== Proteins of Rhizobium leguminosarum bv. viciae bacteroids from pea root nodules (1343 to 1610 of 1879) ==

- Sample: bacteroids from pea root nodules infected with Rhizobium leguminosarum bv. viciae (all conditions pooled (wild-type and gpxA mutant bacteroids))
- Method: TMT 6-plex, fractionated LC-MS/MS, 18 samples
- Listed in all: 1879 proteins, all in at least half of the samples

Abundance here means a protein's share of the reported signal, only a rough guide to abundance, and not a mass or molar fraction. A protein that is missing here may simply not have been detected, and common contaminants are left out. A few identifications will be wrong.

rank	gene	protein	share (ppm)	found_in
1343	glxC	Formyl-methanofuran dehydrogenase subunit	120	12/18
1344	accB1	Biotin carboxyl carrier protein of acetyl-CoA carboxylase	120	18/18
1345	RL2208	Putative hydrolase	120	12/18
1346	RL3773	Putative 2-hydroxy-3-oxopropionate reductase	120	18/18
1347	rpsU1/rpsU2	Small ribosomal subunit protein bS21A	120	12/18
1348	RL3792	Putative hydroxypyruvate isomerase	120	18/18
1349	RL1870	Putative dnaK suppressor protein	120	18/18
1350	RL0769	Putative two-component regulator sensor histidine kinase protein	120	18/18
1351	tolQ	Tol-Pal system protein TolQ	120	18/18
1352	gntZ	Putative 6-phosphogluconate dehydrogenase, decarboxylating	120	18/18
1353	RL0579	Alkyl hydroperoxide reductase AhpD	120	18/18
1354	rbtD1	Ribitol dehydrogenase, determined experimentally to be required for growth on ribitol	120	18/18
1355	RL2333	Conserved hypothetical exported protein	120	18/18
1356	ppdK	Pyruvate, phosphate dikinase	120	18/18
1357	RL2424	Putative acetyltransferase	120	18/18
1358	rplU	Large ribosomal subunit protein bL21	120	12/18
1359	RL0050	Putative acetyltransferase	120	18/18
1360	sdaA	Putative L-serine dehydratase	120	18/18
1361	lpcB	2-keto-3-deoxyoctonate transferase	120	18/18
1362	mraZ	Transcriptional regulator MraZ	120	18/18
1363	RL0035	Sensor protein chvG	120	18/18
1364	lpcC	Lipopolysaccharide core biosynthesis protein	120	12/18
1365	RL3842	Putative solute-binding component of ABC transporter	120	18/18
1366	repAp7a	Putative replication protein A	120	18/18
1367	ntrY	Two component regulator response regulator putative nitrogen regulation protein	120	18/18
1368	RL0555	Putative deoxycytidine triphosphate deaminase	120	18/18
1369	RL4339	Methyltransferase type 11 domain-containing protein	120	18/18
1370	cobW	Putative cobalamin biosynthesis protein	120	12/18
1371	RL1696	Class I SAM-dependent methyltransferase	120	12/18
1372	RL0593	Cupin type-2 domain-containing protein	120	18/18
1373	optF	Putative aminotransferase	120	18/18
1374	cutM	Putative carbon monoxide dehydrogenase subunit M protein	120	18/18
1375	rnc	Ribonuclease 3	120	18/18
1376	rapA2	Calcium-binding lectin RapA2	120	18/18
1377	queA	S-adenosylmethionine:tRNA ribosyltransferase-isomerase	120	18/18
1378	RL4095	Hypothetical exported protein	120	18/18
1379	pssB	3(2),5-bisphosphate nucleotidase CysQ	110	18/18
1380	RL2101	Putative glyoxalase	110	18/18
1381	pRL120356	Putative ATP-binding component of ABC transporter	110	18/18
1382	RL2969	Putative transmembrane protein	110	12/18
1383	gstA4	Putative glutathione-S-transferase protein	110	18/18
1384	ggt1	Putative gamma-glutamyltranspeptidase	110	12/18
1385	fucU	Putative fucose uptake protein	110	18/18
1386	hisH2	Imidazole glycerol phosphate synthase subunit HisH	110	18/18
1387	RL4377	Putative solute-binding component of ABC transporter	110	18/18
1388	pRL120598	Putative proline dipeptidase	110	18/18
1389	RL0287	Putative glutathione S transferase	110	18/18
1390	dppB	Putative dipeptide permease component of ABC transporter	110	18/18
1391	oppF	Putative ATP-binding component of ABC transporter protein	110	18/18
1392	purF	Amidophosphoribosyltransferase	110	18/18
1393	ruvB	Holliday junction branch migration complex subunit RuvB	110	18/18
1394	RL0794	Putative lipopolysaccharide biosynthesis protein	110	18/18
1395	dnaC	Replicative DNA helicase	110	18/18
1396	RL0033	Putative PTS phosphotransferase system component IIA	110	18/18
1397	RL0995	Putative tartrate dehydrogenase	110	12/18
1398	RL1656	Putative acetyltransferase	110	18/18
1399	pRL100064	DUF3830 family protein	110	18/18
1400	RL3066	Putative transmembrane protein	110	18/18
1401	pRL120191	Putative substrate binding component of ABC transporter	110	18/18
1402	RL0181	Putative transmembrane component of ABC transporter	110	18/18
1403	repBp8	Replication protein RepB	110	18/18
1404	RL2646	UPF0283 membrane protein RL2646	110	12/18
1405	pucH	Putative allantoinase	110	18/18
1406	pntB1	NAD(P) transhydrogenase subunit beta	110	12/18
1407	cvpA	Putative colicin V production protein	110	18/18
1408	pRL90278	Putative transmembrane cytochrome D ubiquinol oxidase subunit I	110	18/18
1409	repBp7c	Putative replication protein B	110	18/18
1410	RL1466	Putative glutamine synthetase like protein	110	12/18
1411	RL0199	Putative transmembrane permease component of ABC transporter	110	12/18
1412	qatX4	Putative substrate-binding component of ABC transporter	110	18/18
1413	map2	Methionine aminopeptidase	100	12/18
1414	RL4587	2-oxoadipate dioxygenase/decarboxylase	100	12/18
1415	thuB	Putative GFO/IDH/MocA sugar uptake related protein	100	18/18
1416	glnT	Glutamine synthetase III	100	18/18
1417	mnmG	tRNA uridine 5-carboxymethylaminomethyl modification enzyme MnmG	100	18/18
1418	RL3867	DUF883 family protein	100	12/18
1419	RL2286	Putative MazG family protein	100	18/18
1420	RL3720	Putative ATP-binding component of ABC transporter	100	12/18
1421	hfq	RNA-binding protein Hfq	100	18/18
1422	pRL100384	Putative esterase/lipase	100	12/18
1423	RL0135	HIT domain-containing protein	100	18/18
1424	rpsN	Small ribosomal subunit protein uS14	100	18/18
1425	cobM	Putative precorrin-4 c(11)-methyltransferase	100	18/18
1426	speB1	Putative agmatinase	100	18/18
1427	RL0178	Putative GntR family transcriptional regulator	100	12/18
1428	RL3586	Putative uricase	100	18/18
1429	RL0089	Putative oxidoreductase	100	12/18
1430	RL3591	Histidine kinase	100	18/18
1431	RL4589	Transcription regulator AsnC/Lrp ligand binding domain-containing protein	100	18/18
1432	pRL110541	Putative glycine degradation aminomethyltransferase	100	12/18
1433	RL1566	Peptidylprolyl isomerase	100	18/18
1434	RL3341	DUF4432 family protein	100	18/18
1435	RL0344	Putative AsnC family transcriptional regulatory protein	100	18/18
1436	RL4232	Putative GntR family transcriptional regulator	100	18/18
1437	RL1526	Rhizobium leguminosarum bv. viciae chromosome complete genome, strain 3841	100	18/18
1438	RL1525	Putative aminomethyltransferase	100	18/18
1439	acpP	Acyl carrier protein	100	18/18
1440	RL3505	GST C-terminal domain-containing protein	100	12/18
1441	rpmA	Large ribosomal subunit protein bL27	100	18/18
1442	pRL120237	Putative mandelate racemase	100	18/18
1443	uvrB	UvrABC system protein B	100	18/18
1444	pRL80005	Uncharacterized protein	100	18/18
1445	RL1720	Putative transmembrane component of ABC transporter	100	18/18
1446	RL0985	Putative solute-binding component of ABC transporter	100	18/18
1447	rplN	Large ribosomal subunit protein uL14	100	18/18
1448	cdd	Cytidine deaminase	100	12/18
1449	rluD	Pseudouridine synthase	100	12/18
1450	RL1035	UPF0301 protein RL1035	100	18/18
1451	RL2337	Putative GntR family transcriptional regulator	100	18/18
1452	repBp10	Putative RepB replication protein	100	12/18
1453	RL4190	Putative solute-binding component of ABC transporter	99	18/18
1454	rlmE	Ribosomal RNA large subunit methyltransferase E	99	12/18
1455	RL0679	Putative two component regulator histidine kinase/response regulator transcriptional regulatory protein	99	12/18
1456	RL3849	Putative GntR family transcriptional regulator	98	18/18
1457	pRL100415	Putative substrate-binding component of ABC transporter	98	18/18
1458	dppF	Putative dipeptide ABC transporter component protein	98	18/18
1459	RL4535	Conserved hypothetical exported protein	98	18/18
1460	tpiA2	Triosephosphate isomerase	98	18/18
1461	RL0419	Putative transmembrane protein	98	12/18
1462	pRL90282	Putative GFO/IDH/MocA family oxidoreductase	97	12/18
1463	RL0172	Putative ATP-binding component of phosphate uptake ABC transporter	97	12/18
1464	RL3317	Putative N-methyl-l-tryptophan oxidase	97	18/18
1465	mopB	Putative molybdenum-pterin binding protein	96	12/18
1466	RL2710	Gamma-butyrobetaine hydroxylase-like N-terminal domain-containing protein	96	12/18
1467	RL2215	Conserved hypothetical HIT family protein	96	18/18
1468	rbsK2	Ribokinase	96	18/18
1469	hisB	Imidazoleglycerol-phosphate dehydratase	96	18/18
1470	pRL100274	Putative fucosidase	96	18/18
1471	RL0095	Putative ATP-binding component of ABC transporter protein	95	18/18
1472	RL4382	Putative filamentous hemagglutinin adherence factor	95	12/18
1473	RL3004	Putative acetyltransferase	95	18/18
1474	RL1317	Putative transmembrane protein	95	12/18
1475	RL1259	Thioredoxin domain-containing protein	95	18/18
1476	RL0634	Putative short-chain dehydrogenase	94	18/18
1477	pRL110619	Putative pantothenate biosynthesis protein	94	18/18
1478	RL4039	Putative polar organelle development protein	94	18/18
1479	RL4194	Putative succinatesemialdehyde dehydrogenase	94	12/18
1480	RL3790	Putative Rrf2 family protein	94	18/18
1481	nadC	Putative nicotinate-nucleotide pyrophosphorylase [carboxylating]	94	12/18
1482	pncA	Putative pyrazinamidase/nicotinamidase	94	18/18
1483	clpS	ATP-dependent Clp protease adapter protein ClpS	93	18/18
1484	RL0086	Putative GFO/IDH/MocA family oxidoreductase	93	18/18
1485	RL4440	Cell division protein ZapE	93	18/18
1486	RL2237	Glyoxalase-like domain-containing protein	93	18/18
1487	rimM	Ribosome maturation factor RimM	93	18/18
1488	pdxK	Pyridoxal kinase	92	18/18
1489	RL3776	Putative lipase	92	18/18
1490	pRL120519	Putative flavoprotein oxidoreductase	92	18/18
1491	pRL100154	Uncharacterized protein	92	18/18
1492	pRL100453	Transketolase	92	18/18
1493	pRL110598	Putative racemase	92	18/18
1494	amaB	Putative N-carbamoyl-L-amino acid hydrolase	92	18/18
1495	RL1540	CENP-V/GFA domain-containing protein	92	18/18
1496	hemE	Uroporphyrinogen decarboxylase	92	18/18
1497	pRL90046	Uncharacterized protein	91	12/18
1498	RL3764	Putative transmembrane protein	91	12/18
1499	pcm	Uncharacterized protein	91	12/18
1500	RL3501	Putative transmembrane protein	91	18/18
1501	pRL120020	Putative substrate binding protein	90	12/18
1502	RL2792	Putative beta-mannosidase	90	18/18
1503	int	Apolipoprotein N-acyltransferase	90	18/18
1504	RL4663	Uncharacterized protein	90	18/18
1505	gpt	Xanthine-guanine phosphoribosyltransferase	90	12/18
1506	ispA	Putative geranyltranstransferase	90	18/18
1507	gstA6	Putative glutathione S-transferase	89	12/18
1508	parA1	Putative chromosome partitioning protein	89	18/18
1509	RL0478	Putative dehydrogenase	89	12/18
1510	otsA	Trehalose-6-phosphate synthase	89	12/18
1511	fhs	Formate--tetrahydrofolate ligase	89	18/18
1512	exoI	Putative beta-hexosaminidase	88	18/18
1513	pRL90258	Putative substrate-binding ABC transporter protein	88	18/18
1514	RL2095	SHOCT domain-containing protein	88	12/18
1515	cyaA5	Putative transmembrane adenylate/guanylate cyclase	88	18/18
1516	RL2534	CBS domain-containing protein	87	18/18
1517	phnI	Putative phosphonate metabolism protein	87	18/18
1518	hmuT	Hemin-binding component of ABC transporter	87	12/18
1519	RL1124	NIPSNAP domain-containing protein	87	18/18
1520	RL2787	Putative ATP-binding component of ABC transporter	87	18/18
1521	RL1957	Putative short-chain dehydrogenase/oxidoreductase	87	12/18
1522	pRL120630	Putative aldehyde dehydrogenase	86	12/18
1523	pRL80085	Putative substrate-binding component of ABC transporter	86	12/18
1524	ftsY	Signal recognition particle receptor FtsY	85	18/18
1525	RL0988	Putative GntR family transcriptional regulator	85	12/18
1526	rplF	Large ribosomal subunit protein uL6	85	18/18
1527	RL0060	Ornithine cyclodeaminase	85	12/18
1528	RL4093	Putative two component response regulator transcriptional regulatory protein	85	18/18
1529	RL3786	Putative HlyD family secretion efflux protein	85	12/18
1530	pdxA	4-hydroxythreonine-4-phosphate dehydrogenase	84	18/18
1531	RL0963	Putative transmembrane/surface protein	84	12/18
1532	RL2839	Putative LysR family transcriptional regulator	84	18/18
1533	grxC	Glutaredoxin	84	18/18
1534	araB	Putative ribulokinase	84	18/18
1535	rffG	dTDP-glucose 4,6-dehydratase	83	18/18
1536	ubiB	Probable protein kinase UbiB	83	12/18
1537	RL4078	Putative transmembrane protein	83	18/18
1538	RL2199	DUF3597 domain-containing protein	83	18/18
1539	RL2083	Putative acetyltransferase	83	18/18
1540	pRL100056	Rhizobium leguminosarum bv. viciae plasmid pRL10 complete genome, strain 3841	83	12/18
1541	RL2916	Putative siderophore interacting protein	82	12/18
1542	pRL100135	Putative 1,3-propanediol dehydrogenase	82	12/18
1543	RL2942	NmrA-like domain-containing protein	82	12/18
1544	pRL100464	Putative substrate-binding component of ABC transporter	81	18/18
1545	pRL120679	Putative substrate-binding component of ABC transporter	81	18/18
1546	pRL100425	Putative ABC transporter component	81	12/18
1547	hipO	Putative hippurate hydrolase	81	18/18
1548	queF	NADPH-dependent 7-cyano-7-deazaguanine reductase	81	18/18
1549	RL1588	Putative 3-oxoacyl-[acyl-carrier-protein] reductase	81	18/18
1550	tmk	Thymidylate kinase	81	12/18
1551	ade3	Adenine deaminase 3	81	18/18
1552	RL4607	Putative transmembrane component of ABC transporter	80	18/18
1553	phoB	Putative phosphate regulon two-component regulator transcriptional regulatory protein	80	18/18
1554	RL4704	Putative glyoxalase family protein	80	12/18
1555	RL2073	Putative pre-16S rRNA nuclease	80	12/18
1556	tag	Putative DNA-3-methyladenine glycosylase I	80	12/18
1557	RL0952	Putative RNA-binding domain transcriptional regulator	80	18/18
1558	rhaD	Propbable rhamnose phosphate dehydrogenase	80	12/18
1559	RL2395	Putative transmembrane protein	79	18/18
1560	RL0241	Uncharacterized protein	79	12/18
1561	RL0189	Putative 2-hydroxyacid dehydrogenase	79	18/18
1562	RL0576	Putative TPR repeat domain protein	79	18/18
1563	RL4016	DUF1465 family protein	78	18/18
1564	fdxB1	Putative ferredoxin	78	18/18
1565	pRL120179	Putative pyruvate ferredoxin oxidoreductase	78	12/18
1566	BraF	ATP-binding component of a broad range amino acid ABC transporter	78	12/18
1567	RL3531	Uncharacterized protein	78	18/18
1568	pRL100396	Conserved hypothetical exported protein	77	12/18
1569	RL4004	Cell division protein ZapA	77	18/18
1570	RL0472	Putative TetR family transcriptional regulator	76	12/18
1571	RL3760	Histidine phosphotransferase ChpT C-terminal domain-containing protein	76	12/18
1572	pRL80022	AB hydrolase-1 domain-containing protein	75	18/18
1573	betA	Oxygen-dependent choline dehydrogenase	75	18/18
1574	RL2718	Putative transketolase	74	18/18
1575	atpC	ATP synthase epsilon chain	74	18/18
1576	tdh	L-threonine 3-dehydrogenase	74	18/18
1577	proC1	Pyrroline-5-carboxylate reductase	74	12/18
1578	lspL	Putative UDP-glucuronate 5-epimerase	74	18/18
1579	RL3881	Putative ATP-binding component of ABC transporter	74	12/18
1580	pRL120151	Putative urea amidohydrolyase homologue	74	18/18
1581	purK	N5-carboxyaminoimidazole ribonucleotide synthase	73	18/18
1582	hisC3	Putative histidinol-phosphate aminotransferase	73	18/18
1583	pRL90076	Probable 2nd ATP binding component of glycerol ABC transporter	72	18/18
1584	RL1535	LysM domain-containing protein	71	18/18
1585	RL2924	Putative MarR family transcriptional regulator	71	12/18
1586	RL3234	Putative lipoprotein	71	12/18
1587	secG	Protein-export membrane protein SecG	71	18/18
1588	pRL120461	Putative capsule polysaccharide export protein	70	18/18
1589	RL1405	Putative glyoxalase	70	12/18
1590	pRL100465	Putative AraC family transcriptional regulator	70	18/18
1591	RL0537	Uncharacterized protein	70	12/18
1592	RL0206	Adenine deaminase	70	18/18
1593	ihfA	Integration host factor subunit alpha	69	18/18
1594	RL3597	Putative DEAD box ATP-dependent RNA helicase protein	69	18/18
1595	RL2891	Putative cationic efflux system protein	69	18/18
1596	RL0909	DUF2093 domain-containing protein	69	12/18
1597	chrB	Putative chromate resistance protein	69	12/18
1598	ilvG	Putative acetolactate synthase isozyme II large subunit	69	12/18
1599	RL1029	SURF1-like protein	69	18/18
1600	rpsT	Small ribosomal subunit protein bS20	68	18/18
1601	RL1695	Cupin type-2 domain-containing protein	68	18/18
1602	RL3809	Putative solute-binding component of ABC transporter	68	12/18
1603	ribC	Putative riboflavin synthase	67	18/18
1604	RL2323	Putative GFO/IDH/MocA dehydrogenase	67	18/18
1605	RL1589	Putative ropB outer membrane protein	67	12/18
1606	RL2504	Putative acetyltransferase	67	12/18
1607	gpsA	Glycerol-3-phosphate dehydrogenase [NAD(P)+]	67	18/18
1608	RL1020	Putative invasion associated protein	67	16/18
1609	rlmN	Dual-specificity RNA methyltransferase RlmN	67	18/18
1610	RL0977	Putative histone deacetylase-like amidohydrolase	66	18/18